BT_2034 (Two-component system response regulator), Bacteroides thetaiotaomicron

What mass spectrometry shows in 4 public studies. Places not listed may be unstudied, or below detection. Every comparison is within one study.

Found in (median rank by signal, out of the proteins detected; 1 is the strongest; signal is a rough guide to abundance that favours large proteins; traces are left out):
• cultured cells (Bacteroides thetaiotaomicron with Agathobacter rectalis) — rank 600 of 2000 (1 study)
• cultured cells — rank 770 of 2000 (3 studies, 610 to 790)

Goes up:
• egg-white protein vs glucose as sole carbon source — Bacteroides thetaiotaomicron VPI-5482 cultures in minimal medium — 8.6-fold (n=3)
• mucin vs glucose as sole carbon source — Bacteroides thetaiotaomicron VPI-5482 cultures in minimal medium — 12-fold (n=3)
• soy protein vs glucose as sole carbon source — Bacteroides thetaiotaomicron VPI-5482 cultures in minimal medium — 9.6-fold (n=3)
• yeast protein vs glucose as sole carbon source — Bacteroides thetaiotaomicron VPI-5482 cultures in minimal medium — 7.4-fold (n=3)

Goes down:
• BT1221 (G6PDH) deletion vs wild type — whole cells of Bacteroides thetaiotaomicron VPI-5482 — 2.3-fold (n=6)